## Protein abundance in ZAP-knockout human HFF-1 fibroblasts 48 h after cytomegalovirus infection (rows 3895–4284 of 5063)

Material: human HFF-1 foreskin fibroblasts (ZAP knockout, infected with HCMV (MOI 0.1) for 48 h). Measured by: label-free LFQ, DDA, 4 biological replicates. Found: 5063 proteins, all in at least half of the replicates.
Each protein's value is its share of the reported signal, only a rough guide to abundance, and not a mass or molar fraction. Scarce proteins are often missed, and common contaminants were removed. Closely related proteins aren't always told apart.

gene name	protein name	abundance (ppm)	found in
SYNJ1	Synaptojanin-1	11	4/4
CRIP2	Cysteine-rich protein 2	11	3/4
CDK17	Cyclin-dependent kinase 17	11	3/4
NDUFB1	NADH dehydrogenase [ubiquinone] 1 beta subcomplex subunit 1	11	4/4
ELP3	Elongator complex protein 3	11	4/4
MAPK9	Mitogen-activated protein kinase 9	11	4/4
CHD1L	Chromodomain-helicase-DNA-binding protein 1-like	11	4/4
GSK3A	Glycogen synthase kinase-3 alpha	11	4/4
WDR13	WD repeat-containing protein 13	11	4/4
TTC39C	Tetratricopeptide repeat protein 39C	11	4/4
BCAT1	Branched-chain-amino-acid aminotransferase, cytosolic	11	4/4
CUL7	Cullin-7	11	4/4
HABP4	Intracellular hyaluronan-binding protein 4	11	4/4
WIPI2	WD repeat domain phosphoinositide-interacting protein 2	11	3/4
BRD2	Bromodomain-containing protein 2	11	4/4
VAV2	Guanine nucleotide exchange factor VAV2	11	4/4
RPF1	Ribosome production factor 1	11	4/4
TTYH3	Protein tweety homolog 3	11	4/4
UBE2J1	Ubiquitin-conjugating enzyme E2 J1	11	4/4
CASP4	Caspase-4	11	4/4
BPGM	Bisphosphoglycerate mutase	11	4/4
MCM3AP	Germinal-center associated nuclear protein	11	4/4
TARS2	Threonine--tRNA ligase, mitochondrial	11	4/4
MASTL	Serine/threonine-protein kinase greatwall	11	4/4
PEX13	Peroxisomal membrane protein PEX13	11	4/4
POLD2	DNA polymerase delta subunit 2	11	4/4
MAP3K20	Mitogen-activated protein kinase kinase kinase 20	11	4/4
TRAPPC8	Trafficking protein particle complex subunit 8	11	4/4
PI4KB	Phosphatidylinositol 4-kinase beta	11	4/4
TAOK3	Serine/threonine-protein kinase TAO3	11	3/4
SELENOS	Selenoprotein S	11	4/4
INTS14	Integrator complex subunit 14	11	4/4
INTS11	Integrator complex subunit 11	11	3/4
TRMT61A	tRNA (adenine(58)-N(1))-methyltransferase catalytic subunit TRMT61A	11	4/4
METTL16	RNA N(6)-adenosine-methyltransferase METTL16	11	4/4
ITGA11	Integrin alpha-11	11	3/4
RTL8C/RTL8A	Retrotransposon Gag-like protein 8C	11	4/4
BCR	Breakpoint cluster region protein	11	4/4
MAN1A2	Mannosyl-oligosaccharide 1,2-alpha-mannosidase IB	11	4/4
INPP5K	Inositol polyphosphate 5-phosphatase K	11	4/4
CMSS1	Protein CMSS1	11	3/4
NSUN5	28S rRNA (cytosine-C(5))-methyltransferase	11	4/4
TEAD1/TEAD4	Transcriptional enhancer factor TEF-1	11	4/4
UQCC1	Ubiquinol-cytochrome c reductase complex assembly factor 1	11	3/4
TRAPPC12	Trafficking protein particle complex subunit 12	11	4/4
USP19	Ubiquitin carboxyl-terminal hydrolase 19	11	4/4
TRMT1L	tRNA (guanine(27)-N(2))-dimethyltransferase	11	4/4
BABAM1	BRISC and BRCA1-A complex member 1	11	4/4
PPP6R1	Serine/threonine-protein phosphatase 6 regulatory subunit 1	11	4/4
BDH2	Dehydrogenase/reductase SDR family member 6	11	3/4
NCBP3	Nuclear cap-binding protein subunit 3	11	4/4
BRK1	Protein BRICK1	11	4/4
MRPS16	Small ribosomal subunit protein bS16m	11	3/4
TNFAIP2	Tumor necrosis factor alpha-induced protein 2	11	4/4
GALNT7	N-acetylgalactosaminyltransferase 7	11	4/4
ATAD3B	ATPase family AAA domain-containing protein 3B	11	4/4
HERC2	E3 ubiquitin-protein ligase HERC2	11	4/4
PRCC	Proline-rich protein PRCC	11	4/4
NUBP2	Cytosolic Fe-S cluster assembly factor NUBP2	11	3/4
DAB2IP	Disabled homolog 2-interacting protein	11	4/4
ARHGAP10	Rho GTPase-activating protein 10	11	4/4
MTIF3	Translation initiation factor IF-3, mitochondrial	11	4/4
TRUB1	Pseudouridylate synthase TRUB1	11	4/4
PRPS2	Ribose-phosphate pyrophosphokinase 2	11	4/4
CHUK	Inhibitor of nuclear factor kappa-B kinase subunit alpha	11	4/4
PEDS1	Plasmanylethanolamine desaturase 1	11	3/4
CNOT10	CCR4-NOT transcription complex subunit 10	11	4/4
LRRC8D	Volume-regulated anion channel subunit LRRC8D	11	4/4
TAF6	Transcription initiation factor TFIID subunit 6	11	4/4
WIZ	Protein Wiz	11	4/4
ANK1	Ankyrin-1	11	4/4
STXBP2	Syntaxin-binding protein 2	11	4/4
NKTR	NK-tumor recognition protein	11	4/4
RAB22A	Ras-related protein Rab-22A	11	4/4
GTF3C3	General transcription factor 3C polypeptide 3	11	4/4
GFM2	Ribosome-releasing factor 2, mitochondrial	11	4/4
GGT5	Glutathione hydrolase 5 proenzyme	11	4/4
SEC11C	Signal peptidase complex catalytic subunit SEC11C	11	4/4
APOBEC3C	DNA dC->dU-editing enzyme APOBEC-3C	11	4/4
NELFCD	Negative elongation factor C/D	11	4/4
SPEN	Msx2-interacting protein	11	3/4
IRAG1	Inositol 1,4,5-triphosphate receptor associated 1	11	4/4
FNBP4	Formin-binding protein 4	11	3/4
BSDC1	BSD domain-containing protein 1	11	4/4
IRF9	Interferon regulatory factor 9	11	4/4
RMND1	Required for meiotic nuclear division protein 1 homolog	11	4/4
DNAJB6	DnaJ homolog subfamily B member 6	11	4/4
MRM1	rRNA methyltransferase 1, mitochondrial	11	4/4
ARL2	ADP-ribosylation factor-like protein 2	11	4/4
DDX60L	Probable ATP-dependent RNA helicase DDX60-like	11	3/4
POLR1G	DNA-directed RNA polymerase I subunit RPA34	11	4/4
DNAJC2	DnaJ homolog subfamily C member 2	11	4/4
MRPL18	Large ribosomal subunit protein uL18m	11	4/4
SCIN	Scinderin	11	4/4
ANXA3	Annexin A3	11	4/4
MET	Hepatocyte growth factor receptor	11	4/4
SSU72	RNA polymerase II subunit A C-terminal domain phosphatase SSU72	11	4/4
SPHK1	Sphingosine kinase 1	11	4/4
SPATS2	Spermatogenesis-associated serine-rich protein 2	11	4/4
CNOT7	CCR4-NOT transcription complex subunit 7	11	3/4
TCP11L1	T-complex protein 11-like protein 1	11	4/4
HECTD3	E3 ubiquitin-protein ligase HECTD3	11	4/4
SH2D4A	SH2 domain-containing protein 4A	11	3/4
DHPS	Deoxyhypusine synthase	11	4/4
EIF4E2	Eukaryotic translation initiation factor 4E type 2	11	4/4
BCL10	B-cell lymphoma/leukemia 10	11	4/4
BCAR3	Breast cancer anti-estrogen resistance protein 3	11	4/4
ARMH3	Armadillo-like helical domain-containing protein 3	11	3/4
TBC1D20	TBC1 domain family member 20	11	4/4
KIF13A	Kinesin-like protein KIF13A	11	4/4
SNX8	Sorting nexin-8	11	4/4
UBL4A	Ubiquitin-like protein 4A	11	3/4
FRG1	Protein FRG1	11	4/4
TTC13	Tetratricopeptide repeat protein 13	11	4/4
LUC7L	Putative RNA-binding protein Luc7-like 1	11	4/4
HYCC1	Hyccin	11	4/4
SPC25	Kinetochore protein Spc25	11	4/4
MARK3	MAP/microtubule affinity-regulating kinase 3	11	4/4
MIER1	Mesoderm induction early response protein 1	11	4/4
CC2D1B	Coiled-coil and C2 domain-containing protein 1B	11	4/4
GPATCH8	G patch domain-containing protein 8	11	4/4
CDC42EP4	Cdc42 effector protein 4	11	4/4
MED17	Mediator of RNA polymerase II transcription subunit 17	11	3/4
PTGR3	Prostaglandin reductase 3	11	4/4
EXOSC1	Exosome complex component CSL4	11	3/4
GMEB1	Glucocorticoid modulatory element-binding protein 1	10	3/4
RPP38	Ribonuclease P protein subunit p38	10	4/4
CWC22	Pre-mRNA-splicing factor CWC22 homolog	10	4/4
TMEM209	Transmembrane protein 209	10	4/4
RNF185	E3 ubiquitin-protein ligase RNF185	10	4/4
EHBP1L1	EH domain-binding protein 1-like protein 1	10	4/4
HDHD3	Haloacid dehalogenase-like hydrolase domain-containing protein 3	10	4/4
PRAG1	Inactive tyrosine-protein kinase PRAG1	10	3/4
CWF19L1	CWF19-like protein 1	10	4/4
RNF114	E3 ubiquitin-protein ligase RNF114	10	3/4
RTN2	Reticulon-2	10	4/4
FABP3	Fatty acid-binding protein, heart	10	4/4
SLC1A4	Neutral amino acid transporter A	10	4/4
ADO	2-aminoethanethiol dioxygenase	10	4/4
DHRSX	Polyprenol dehydrogenase	10	4/4
PEX16	Peroxisomal membrane protein PEX16	10	4/4
ACYP1	Acylphosphatase-1	10	4/4
MAEA	E3 ubiquitin-protein transferase MAEA	10	4/4
CAVIN2	Caveolae-associated protein 2	10	4/4
WBP2	WW domain-binding protein 2	10	4/4
TMEM119	Transmembrane protein 119	10	4/4
ARMC1	Armadillo repeat-containing protein 1	10	4/4
CD81	CD81 antigen	10	4/4
MECR	Enoyl-[acyl-carrier-protein] reductase, mitochondrial	10	4/4
GCC1	GRIP and coiled-coil domain-containing protein 1	10	4/4
HIF1AN	Hypoxia-inducible factor 1-alpha inhibitor	10	4/4
TELO2	Telomere length regulation protein TEL2 homolog	10	4/4
CYP2U1	Cytochrome P450 2U1	10	4/4
LRCH4	Leucine-rich repeat and calponin homology domain-containing protein 4	10	4/4
DDI2	Protein DDI1 homolog 2	10	4/4
CANT1	Soluble calcium-activated nucleotidase 1	10	4/4
RASA3	Ras GTPase-activating protein 3	10	4/4
ABRAXAS2	BRISC complex subunit Abraxas 2	10	4/4
FCHO2	F-BAR domain only protein 2	10	4/4
GDAP2	Ganglioside-induced differentiation-associated protein 2	10	4/4
SCARB1	Scavenger receptor class B member 1	10	4/4
ZNF622	Cytoplasmic 60S subunit biogenesis factor ZNF622	10	3/4
EDEM2	ER degradation-enhancing alpha-mannosidase-like protein 2	10	4/4
C1GALT1C1	C1GALT1-specific chaperone 1	10	3/4
UQCC2	Ubiquinol-cytochrome c reductase complex assembly factor 2	10	3/4
BRD3	Bromodomain-containing protein 3	10	3/4
SRFBP1	Serum response factor-binding protein 1	10	4/4
SBF1	Myotubularin-related protein 5	10	4/4
SDC1	Syndecan-1	10	3/4
CALHM5	Calcium homeostasis modulator protein 5	10	4/4
PHF6	PHD finger protein 6	10	4/4
CRIM1	Cysteine-rich motor neuron 1 protein	10	3/4
CYTH3	Cytohesin-3	10	4/4
UBASH3B	Ubiquitin-associated and SH3 domain-containing protein B	10	4/4
MLH1	DNA mismatch repair protein Mlh1	10	4/4
SURF1	Surfeit locus protein 1	10	4/4
RDH13	Retinol dehydrogenase 13	10	4/4
RNF214	RING finger protein 214	10	4/4
SH3BP1/BARGIN	SH3 domain-binding protein 1	10	4/4
LRCH1	Leucine-rich repeat and calponin homology domain-containing protein 1	10	4/4
PLK1	Serine/threonine-protein kinase PLK1	10	4/4
ENDOG	Endonuclease G, mitochondrial	10	4/4
SLC30A5	Proton-coupled zinc antiporter SLC30A5	10	4/4
CHST14	Carbohydrate sulfotransferase 14	10	4/4
CDC34	Ubiquitin-conjugating enzyme E2 R1	10	4/4
USP4	Ubiquitin carboxyl-terminal hydrolase 4	10	4/4
GPHN	Gephyrin	10	4/4
URGCP	Up-regulator of cell proliferation	10	4/4
PTPMT1	Phosphatidylglycerophosphatase and protein-tyrosine phosphatase 1	10	4/4
RWDD1	RWD domain-containing protein 1	10	4/4
AIFM2	Ferroptosis suppressor protein 1	10	4/4
URI1	Unconventional prefoldin RPB5 interactor 1	10	4/4
MCEE	Methylmalonyl-CoA epimerase, mitochondrial	10	4/4
SLC16A2	Monocarboxylate transporter 8	10	3/4
CTR9	RNA polymerase-associated protein CTR9 homolog	9.9	4/4
PAXX	Protein PAXX	9.9	3/4
ZFYVE26	Zinc finger FYVE domain-containing protein 26	9.9	3/4
EMC6	ER membrane protein complex subunit 6	9.9	4/4
METTL9	Protein-L-histidine N-pros-methyltransferase	9.9	4/4
EP400	E1A-binding protein p400	9.9	4/4
ZNF185	Zinc finger protein 185	9.9	4/4
SRSF4	Serine/arginine-rich splicing factor 4	9.9	4/4
PCOLCE	Procollagen C-endopeptidase enhancer 1	9.9	3/4
MAFF	Transcription factor MafF	9.8	3/4
TOE1	Target of EGR1 protein 1	9.8	4/4
DKK3	Dickkopf-related protein 3	9.8	3/4
BCS1L	Mitochondrial chaperone BCS1	9.8	3/4
COMMD1	COMM domain-containing protein 1	9.8	4/4
GPR180	Integral membrane protein GPR180	9.8	3/4
PRRC2B	Protein PRRC2B	9.8	3/4
PCDHGC3	Protocadherin gamma-C3	9.8	3/4
CLEC11A	C-type lectin domain family 11 member A	9.8	3/4
LAMTOR4	Ragulator complex protein LAMTOR4	9.8	4/4
EXD2	Exonuclease 3'-5' domain-containing protein 2	9.8	4/4
SLC17A5	Sialin	9.8	4/4
TIMP2	Metalloproteinase inhibitor 2	9.7	3/4
TRAPPC5	Trafficking protein particle complex subunit 5	9.7	3/4
ITPR2	Inositol 1,4,5-trisphosphate-gated calcium channel ITPR2	9.7	4/4
LZIC	Protein LZIC	9.7	3/4
HIKESHI	Protein Hikeshi	9.7	4/4
ZFPL1	Zinc finger protein-like 1	9.7	4/4
FAM107B	Protein FAM107B	9.7	4/4
MACROD1	ADP-ribose glycohydrolase MACROD1	9.7	4/4
CHCHD4	Mitochondrial intermembrane space import and assembly protein 40	9.6	4/4
PHF5A	PHD finger-like domain-containing protein 5A	9.6	3/4
ARPP19	cAMP-regulated phosphoprotein 19	9.6	4/4
MRPS24	Small ribosomal subunit protein uS3m	9.6	4/4
FASTKD5	FAST kinase domain-containing protein 5, mitochondrial	9.6	4/4
YES1	Tyrosine-protein kinase Yes	9.6	4/4
IRF2BP1	Interferon regulatory factor 2-binding protein 1	9.6	4/4
COMMD7	COMM domain-containing protein 7	9.6	4/4
ERCC4	DNA repair endonuclease XPF	9.5	4/4
PDE4DIP	Myomegalin	9.5	3/4
OGFOD3	2-oxoglutarate and iron-dependent oxygenase domain-containing protein 3	9.5	3/4
CLN5	Bis(monoacylglycero)phosphate synthase CLN5	9.5	4/4
NIPA1	Magnesium transporter NIPA1	9.5	4/4
ARFRP1	ADP-ribosylation factor-related protein 1	9.5	4/4
CFDP1	Craniofacial development protein 1	9.5	3/4
ZFYVE1	Zinc finger FYVE domain-containing protein 1	9.5	3/4
SCAF11	Protein SCAF11	9.5	4/4
XRCC4	DNA repair protein XRCC4	9.5	4/4
FBXO30	F-box only protein 30	9.5	4/4
GSTT1	Glutathione S-transferase theta-1	9.5	4/4
ITFG1	T-cell immunomodulatory protein	9.5	4/4
HDAC7	Histone deacetylase 7	9.5	3/4
IFT27	Intraflagellar transport protein 27 homolog	9.4	4/4
POLR3C	DNA-directed RNA polymerase III subunit RPC3	9.4	4/4
RICTOR	Rapamycin-insensitive companion of mTOR	9.4	4/4
PNPLA8	Calcium-independent phospholipase A2-gamma	9.4	4/4
NDUFAF1	Complex I intermediate-associated protein 30, mitochondrial	9.4	4/4
DDX51	ATP-dependent RNA helicase DDX51	9.4	4/4
ATM	Serine-protein kinase ATM	9.4	4/4
NTMT1	N-terminal Xaa-Pro-Lys N-methyltransferase 1	9.4	4/4
YRDC	Threonylcarbamoyl-AMP synthase	9.4	4/4
INTS5	Integrator complex subunit 5	9.4	4/4
STX6	Syntaxin-6	9.3	4/4
DMAP1	DNA methyltransferase 1-associated protein 1	9.3	3/4
GALNT1	Polypeptide N-acetylgalactosaminyltransferase 1	9.3	3/4
ZGPAT	Zinc finger CCCH-type with G patch domain-containing protein	9.3	4/4
SGPP1	Sphingosine-1-phosphate phosphatase 1	9.3	4/4
TMUB1	Transmembrane and ubiquitin-like domain-containing protein 1	9.3	4/4
CGGBP1	CGG triplet repeat-binding protein 1	9.3	4/4
FKBP5	Peptidyl-prolyl cis-trans isomerase FKBP5	9.3	4/4
SLC12A9	Solute carrier family 12 member 9	9.3	4/4
DNAAF10	Dynein axonemal assembly factor 10	9.3	3/4
GDE1	Glycerophosphodiester phosphodiesterase 1	9.2	4/4
NUDT1	Oxidized purine nucleoside triphosphate hydrolase	9.2	4/4
DDA1	DET1- and DDB1-associated protein 1	9.2	4/4
MTPAP	Poly(A) RNA polymerase, mitochondrial	9.2	4/4
ANKMY2	Ankyrin repeat and MYND domain-containing protein 2	9.2	4/4
HDHD2	Haloacid dehalogenase-like hydrolase domain-containing protein 2	9.2	3/4
SOD3	Extracellular superoxide dismutase [Cu-Zn]	9.2	4/4
KAT7	Histone acetyltransferase KAT7	9.2	4/4
SYNRG	Synergin gamma	9.2	4/4
SIN3B	Paired amphipathic helix protein Sin3b	9.2	4/4
DPM3	Dolichol-phosphate mannosyltransferase subunit 3	9.1	2/4
FOXK2	Forkhead box protein K2	9.1	3/4
OTUD7B	OTU domain-containing protein 7B	9.1	4/4
CAMSAP2	Calmodulin-regulated spectrin-associated protein 2	9.1	4/4
LDLR	Low-density lipoprotein receptor	9.1	4/4
LARP6	La-related protein 6	9.1	4/4
DLGAP4	Disks large-associated protein 4	9	4/4
PTPN2	Tyrosine-protein phosphatase non-receptor type 2	9	4/4
GALE	UDP-glucose 4-epimerase	9	4/4
SOWAHC	Ankyrin repeat domain-containing protein SOWAHC	9	4/4
SMAP1	Stromal membrane-associated protein 1	9	4/4
WIPF1	WAS/WASL-interacting protein family member 1	9	4/4
OSTC	Oligosaccharyltransferase complex subunit OSTC	9	2/4
AFG2A	ATPase family gene 2 protein homolog A	9	4/4
TRIM38	E3 ubiquitin-protein ligase TRIM38	8.9	4/4
PLGRKT	Plasminogen receptor (KT)	8.9	4/4
DDX28	Probable ATP-dependent RNA helicase DDX28	8.9	4/4
HLA-E	HLA class I histocompatibility antigen, alpha chain E	8.9	4/4
PITHD1	PITH domain-containing protein 1	8.9	4/4
REXO4	RNA exonuclease 4	8.9	3/4
MTMR9	Myotubularin-related protein 9	8.9	4/4
ITSN2	Intersectin-2	8.9	4/4
INTS10	Integrator complex subunit 10	8.9	4/4
PHF2	Lysine-specific demethylase PHF2	8.9	3/4
KIAA1217	Sickle tail protein homolog	8.9	4/4
GUSB	Beta-glucuronidase	8.9	3/4
MAGI1	Membrane-associated guanylate kinase, WW and PDZ domain-containing protein 1	8.9	3/4
RPAP1	RNA polymerase II-associated protein 1	8.8	3/4
TACC3	Transforming acidic coiled-coil-containing protein 3	8.8	3/4
ERC2	ERC protein 2	8.8	2/4
CCNL1	Cyclin-L1	8.8	3/4
WASHC3	WASH complex subunit 3	8.8	3/4
CLN3	Battenin	8.8	4/4
SNX33	Sorting nexin-33	8.8	3/4
TRAPPC6B	Trafficking protein particle complex subunit 6B	8.8	3/4
SELENON	Selenoprotein N	8.8	4/4
TOX4	TOX high mobility group box family member 4	8.8	4/4
FAM8A1	Protein FAM8A1	8.8	4/4
MSH3	DNA mismatch repair protein Msh3	8.7	3/4
SEPTIN5	Septin-5	8.7	4/4
UTP25	U3 small nucleolar RNA-associated protein 25 homolog	8.7	4/4
RFX1	MHC class II regulatory factor RFX1	8.7	4/4
YIPF6	Protein YIPF6	8.7	3/4
BAG5	BAG family molecular chaperone regulator 5	8.7	4/4
ZFP36L2	mRNA decay activator protein ZFP36L2	8.7	4/4
MMP2	72 kDa type IV collagenase	8.7	4/4
SUGP1	SURP and G-patch domain-containing protein 1	8.7	4/4
SLC39A11	Zinc transporter ZIP11	8.7	3/4
UGCG	Ceramide glucosyltransferase	8.7	3/4
PUDP	Pseudouridine-5'-phosphatase	8.7	4/4
SIPA1L3	Signal-induced proliferation-associated 1-like protein 3	8.6	4/4
TAB1	TGF-beta-activated kinase 1 and MAP3K7-binding protein 1	8.6	3/4
PPIG	Peptidyl-prolyl cis-trans isomerase G	8.6	4/4
PLCB4	1-phosphatidylinositol 4,5-bisphosphate phosphodiesterase beta-4	8.6	3/4
ATP9A	Probable phospholipid-transporting ATPase IIA	8.6	4/4
GOLGA7	Golgin subfamily A member 7	8.6	4/4
INPP4B	Inositol polyphosphate 4-phosphatase type II	8.6	4/4
VPS37B	Vacuolar protein sorting-associated protein 37B	8.6	4/4
HMGCR	3-hydroxy-3-methylglutaryl-coenzyme A reductase	8.6	4/4
SYNC	Syncoilin	8.6	4/4
UEVLD	Ubiquitin-conjugating enzyme E2 variant 3	8.6	4/4
TMEM181	Transmembrane protein 181	8.6	3/4
JAM3	Junctional adhesion molecule C	8.5	4/4
NOL10	Nucleolar protein 10	8.5	4/4
NUSAP1	Nucleolar and spindle-associated protein 1	8.5	4/4
DCUN1D1	DCN1-like protein 1	8.5	4/4
BMP2K	BMP-2-inducible protein kinase	8.5	3/4
DENND4C	DENN domain-containing protein 4C	8.5	4/4
GINS4	DNA replication complex GINS protein SLD5	8.5	4/4
SS18	Protein SSXT	8.4	4/4
NCAPG2	Condensin-2 complex subunit G2	8.4	3/4
LRRC41	Leucine-rich repeat-containing protein 41	8.4	3/4
PHF3	PHD finger protein 3	8.4	3/4
DDX31	ATP-dependent DNA helicase DDX31	8.4	4/4
SLC27A1	Long-chain fatty acid transport protein 1	8.4	4/4
DNAJB9	DnaJ homolog subfamily B member 9	8.4	4/4
COX7A2L	Cytochrome c oxidase subunit 7A2-like, mitochondrial	8.3	3/4
BOLA3	BolA-like protein 3	8.3	4/4
SMAP2	Stromal membrane-associated protein 2	8.3	4/4
FBXL18	F-box/LRR-repeat protein 18	8.3	4/4
GGA1	ADP-ribosylation factor-binding protein GGA1	8.3	4/4
SLC35F6	Solute carrier family 35 member F6	8.3	4/4
H3C15/H3C1/H3-4	Histone H3.2	8.3	4/4
UBR7	Putative E3 ubiquitin-protein ligase UBR7	8.3	3/4
FMNL3	Formin-like protein 3	8.3	4/4
SLC30A6	Zinc transporter 6	8.3	4/4
XPO4	Exportin-4	8.3	4/4
POLR3A	DNA-directed RNA polymerase III subunit RPC1	8.2	3/4
CPS1	Carbamoyl-phosphate synthase [ammonia], mitochondrial	8.2	4/4
MLF2	Myeloid leukemia factor 2	8.2	3/4
BCKDK	Branched-chain alpha-ketoacid dehydrogenase kinase	8.2	3/4
NDE1	Nuclear distribution protein nudE homolog 1	8.2	3/4
AGPAT5	1-acyl-sn-glycerol-3-phosphate acyltransferase epsilon	8.2	4/4
HEATR5A	HEAT repeat-containing protein 5A	8.2	4/4
AP3M2	AP-3 complex subunit mu-2	8.2	4/4
ANKHD1	Ankyrin repeat and KH domain-containing protein 1	8.2	4/4
CDC42EP2	Cdc42 effector protein 2	8.2	4/4
ARL2BP	ADP-ribosylation factor-like protein 2-binding protein	8.2	4/4
CACTIN	Splicing factor Cactin	8.2	3/4
TLE4	Transducin-like enhancer protein 4	8.2	3/4
MTR	Methionine synthase	8.1	4/4
TSSC4	U5 small nuclear ribonucleoprotein TSSC4	8.1	3/4
NRBF2	Nuclear receptor-binding factor 2	8.1	3/4
RMDN2	Regulator of microtubule dynamics protein 2	8.1	4/4
ARL6IP1	ADP-ribosylation factor-like protein 6-interacting protein 1	8.1	3/4
MRPS12	Small ribosomal subunit protein uS12m	8.1	4/4
PYCR3	Pyrroline-5-carboxylate reductase 3	8.1	3/4
PHKB	Phosphorylase b kinase regulatory subunit beta	8.1	4/4
SH3PXD2A	SH3 and PX domain-containing protein 2A	8.1	3/4
KCTD12	BTB/POZ domain-containing protein KCTD12	8.1	4/4
CHD8	Chromodomain-helicase-DNA-binding protein 8	8.1	4/4
GPAT4	Glycerol-3-phosphate acyltransferase 4	8.1	3/4
ERAL1	GTPase Era, mitochondrial	8.1	4/4
PRMT3	Protein arginine N-methyltransferase 3	8.1	3/4
NVL	Nuclear valosin-containing protein-like	8.1	4/4